# PC 48:7

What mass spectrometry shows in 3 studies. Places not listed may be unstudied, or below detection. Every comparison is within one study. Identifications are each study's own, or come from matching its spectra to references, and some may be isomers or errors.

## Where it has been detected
skeletal muscle (Danio rerio)  1 study
MIA PaCa-2 cells (Homo sapiens)  1 study
foreskin fibroblasts (Homo sapiens)  1 study
foreskin fibroblasts (Homo sapiens with Human betaherpesvirus 5)  1 study

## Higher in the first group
HCMV infection vs mock infection, 48 h post-infection [human foreskin fibroblast (HFF) cells grown to confluence and serum-starved]: 1.7-fold (n=3)
HCMV infection vs mock infection, 72 h post-infection [human foreskin fibroblast (HFF) cells grown to confluence and serum-starved]: 3-fold (n=3)
HCMV infection vs mock infection, 96 h post-infection [human foreskin fibroblast (HFF) cells grown to confluence and serum-starved]: 3.2-fold (n=3)
HCMV infection vs mock infection, 120 h post-infection [human foreskin fibroblast (HFF) cells grown to confluence and serum-starved]: 2.5-fold (n=3)